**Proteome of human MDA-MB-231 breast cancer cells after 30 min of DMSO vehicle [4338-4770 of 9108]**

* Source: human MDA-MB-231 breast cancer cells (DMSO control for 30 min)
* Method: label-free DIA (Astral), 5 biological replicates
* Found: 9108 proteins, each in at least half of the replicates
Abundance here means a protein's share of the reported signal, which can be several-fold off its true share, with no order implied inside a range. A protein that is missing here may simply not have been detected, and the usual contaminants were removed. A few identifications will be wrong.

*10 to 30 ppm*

* ABI2
* ABRAXAS2
* ACAD8
* ACADS
* ACP6
* ADAM17
* ADAM9
* ADO
* AFG2B
* AFTPH
* AGPAT1
* AGPAT3
* AKAP17A
* ALDH5A1
* ANAPC4
* ANKHD1
* ANKRD27
* ANKS1A
* ANTXR2
* AP4B1
* AP4E1
* APAF1
* APBB1IP
* ARFGEF1
* ARFIP2
* ARFRP1
* ARHGEF10L
* ARIH2
* ARL14EP
* ARMCX3
* ARMH3
* ARSB
* ASCC3
* ATM
* ATP6V0A1
* ATP6V0A2
* ATR
* ATXN3
* BDH2
* BECN1
* BET1L
* BLOC1S1
* BNIP3L
* BOD1L1
* BPTF
* BRAT1
* BRD8
* BUB1
* C1GALT1
* C1orf50
* CAMSAP2
* CAPN5
* CARMIL1
* CASKIN2
* CCDC134
* CCDC18
* CCDC186
* CCDC90B
* CCDC97
* CCNH
* CCNK
* CDC40
* CDCA3
* CDH11
* CDKN1A
* CDKN2AIPNL
* CENPP
* CENPU
* CEP135
* CEP44
* CFAP298
* CFAP36
* CHAC2
* CHCHD1
* CHD1
* CHD1L
* CHMP7
* CIAO2A
* COG4
* COL12A1
* COL18A1
* COL5A1
* COQ9
* CPSF4
* CRABP2
* CRBN
* CRIM1
* CRIPT
* CRYBG3
* CTIF
* CTSH
* CUL7
* DAGLB
* DAXX
* DCAF5
* DDI2
* DDX28
* DDX51
* DGAT1
* DHRS4
* DHTKD1
* DHX38
* DLG3
* DLG5
* DMAP1
* DNAJB4
* DNAJC19
* DNAJC21
* DOCK4
* DPH2
* DSN1
* DTX3L
* EHMT1
* EMC6
* EPB41L1
* EPHB4
* EPN2
* ERRFI1
* EXTL2
* EZH2
* FANCI
* FARS2
* FASTKD5
* FBXL18
* FBXO3
* FBXO7
* FKBP11
* FLYWCH1
* FNDC3A
* FOXP4
* FRMD8
* FTO
* FUCA1
* FUCA2
* GCC1
* GCFC2
* GEMIN6
* GFPT2
* GGPS1
* GHDC
* GINS3
* GK
* GLA
* GLIPR1
* GNG11
* GNPDA2
* GOLGA7
* GOLM2
* GTF2B
* GTF3C5
* GTPBP3
* HABP4
* HACL1
* HDAC4
* HDDC3
* HFE
* HLCS
* HMCES
* HMGA2
* HNMT
* HSF1
* IKBKB
* INTS14
* INTS5
* IQSEC2
* IRAK1
* IRS1
* ITPK1
* ITSN2
* IWS1
* JAK1
* JMJD1C
* JUN
* KCNAB2
* KCNN4
* KCT2
* KIAA2013
* KIF15
* KIN
* KLF12
* LEMD3
* LMCD1
* LRP8
* LYPLAL1
* LYSMD2
* LZTS2
* MACO1
* MAFG
* MALSU1
* MAN2B2
* MAZ
* MBLAC2
* MCM3AP
* MED1
* MED11
* MED15
* MED17
* MED30
* MED9
* MELK
* MEPCE
* METTL13
* METTL17
* MGAT4B
* MICAL3
* MICALL2
* MINK1
* MITF
* MKLN1
* MLH1
* MPC1
* MPDZ
* MRPS12
* MRPS18C
* MT-CO1
* MTA1
* MTCL1
* MTIF3
* MTM1
* MTMR1
* MTR
* MYADM
* MZT2B
* NAA16
* NAA35
* NAF1
* NAT14
* NBAS
* NCK2
* NCOA7
* NDUFA1
* NDUFAF1
* NDUFB7
* NECAP1
* NEDD1
* NEK6
* NEMP1
* NEXN
* NGLY1
* NLRP1
* NMNAT1
* NOB1
* NOM1
* NRBF2
* NRF1
* NUBPL
* NUDT4
* NUP210
* NXT1
* OAS3
* OCLN
* OPA3
* OTUB2
* PAAF1
* PARL
* PATJ
* PDCD2
* PDK1
* PDLIM3
* PDXP
* PEX5
* PFKFB2
* PHF14
* PHKB
* PHLDA2
* PHLDB2
* PIK3R2
* PIK3R4
* PJA2
* PKIG
* PLAUR
* PLGRKT
* PM20D2
* PMF1
* POGLUT1
* POLR1B
* POP4
* POSTN
* PPARD
* PPP4R3B
* PRAG1
* PRIM2
* PROSER2
* PRPF39
* PRTFDC1
* PSD3
* PTEN
* PTPN2
* Q6ZSR9 Uncharacterized protein FLJ45252
* RAB33B
* RABAC1
* RABGEF1
* RASA3
* RBBP6
* RBFOX2
* RBM15B
* RBM7
* REPIN1
* REXO4
* RILPL1
* RIOX2
* RNF31
* RNGTT
* RPF1
* RPP40
* RPS19BP1
* RPUSD2
* RRAD
* SAMD9L
* SCRN2
* SDC2
* SEC11C
* SEMA3C
* SEMA7A
* SERF2
* SERINC3
* SGF29
* SGTB
* SH3BP1
* SH3BP4
* SH3D19
* SHPK
* SIL1
* SIPA1L3
* SLC12A9
* SLC16A1
* SLC25A32
* SLC38A1
* SLC39A14
* SLC7A6OS
* SLC9A6
* SLC9A7
* SMAD5
* SMARCAL1
* SMIM12
* SMURF1
* SMYD3
* SNCG
* SNX30
* SNX7
* SP3
* SPAST
* SPIN1
* SPOUT1
* SPTLC2
* SRR
* STARD3NL
* STARD9
* STBD1
* STRIP1
* SUGP1
* SUMF1
* SURF2
* SYNPO
* SYTL4
* TAB1
* TAF7
* TASOR2
* TBC1D5
* TERF2IP
* TGFBR1
* THBD
* THG1L
* TIMELESS
* TIMM17A
* TIMMDC1
* TMEM179B
* TMEM222
* TMEM38B
* TMEM63B
* TNRC6A
* TOM1L1
* TOMM7
* TOR2A
* TOR4A
* TP53BP2
* TRAM1
* TRAPPC1
* TRAPPC13
* TRAPPC6B
* TRAPPC8
* TRIM38
* TRMT11
* TRNT1
* TRRAP
* TSC2
* TSC22D4
* TSTD1
* TTF2
* TTI2
* TTYH3
* TUT7
* TVP23B
* TXNDC15
* TYK2
* UBASH3A
* UGCG
* UPF2
* UPF3B
* URB1
* URB2
* URI1
* UTP11
* UTP25
* UXT
* VIPAS39
* VPS13C
* VPS37A
* VPS37C
* WDR33
* WDR45
* WDR48
* WFS1
* XPO4
* XRCC4
* YEATS4
* YES1
* YIF1A
* YIF1B
* YJU2
* ZBTB7A
* ZDHHC3
* ZFAND1
* ZFAND6
* ZMYND8
* ZNF22
* ZNF451
* ZNF511
* ZNF800
* ZNF830
* ZNFX1
* ZWINT
* ZZEF1